## Effect of 1 mM acetate on the culture supernatant of Eggerthella lenta AB8n2 at 47.5 h

Eggerthella lenta strain AB8n2, a gut Actinobacterium that does not use sugars, was grown anaerobically in the defined medium EDM1 either with 1 mM acetate or without added acetate. Supernatants were compared after 47.5 h. The study reports that acetate serves E. lenta as a carbon source, while arginine is catabolized via citrulline to ornithine to generate ATP. Carboxylic acids were quantified by targeted LC-MS after 3-nitrophenylhydrazine derivatization.

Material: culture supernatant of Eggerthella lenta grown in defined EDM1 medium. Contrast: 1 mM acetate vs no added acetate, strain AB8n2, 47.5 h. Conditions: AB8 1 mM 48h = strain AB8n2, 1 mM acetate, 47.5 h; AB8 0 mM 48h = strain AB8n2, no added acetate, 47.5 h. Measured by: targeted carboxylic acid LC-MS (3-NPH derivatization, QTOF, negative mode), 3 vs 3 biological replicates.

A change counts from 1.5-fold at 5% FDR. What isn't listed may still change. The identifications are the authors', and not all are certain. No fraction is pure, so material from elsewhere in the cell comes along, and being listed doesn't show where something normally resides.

Of 15 compounds tested, 6 were higher and 1 lower in “AB8 1 mM 48h” than in “AB8 0 mM 48h”.

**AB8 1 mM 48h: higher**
metabolite	factor	replicates agreeing	q
2-Methylbutyric acid	4.3×	3/3	0.02
Isobutyric acid	3.1×	3/3	0.02
Indoleacetic acid	2.9×	3/3	0.006
Isovaleric acid	2.7×	3/3	0.02
Citrulline	2×	3/3	0.0004
Ornithine	1.9×	3/3	0.003

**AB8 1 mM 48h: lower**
name	factor	replicates agreeing	q
Arginine	3×	3/3	0.02

With acetate, more arginine is used up and more citrulline and ornithine accumulate. The branched short-chain acids 2-methylbutyric, isobutyric and isovaleric acid, which come from branched-chain amino acid breakdown, are also higher, as is the tryptophan product indoleacetic acid. These differences likely reflect more growth with acetate as well as altered metabolism. Acetic acid itself no longer differs at this time.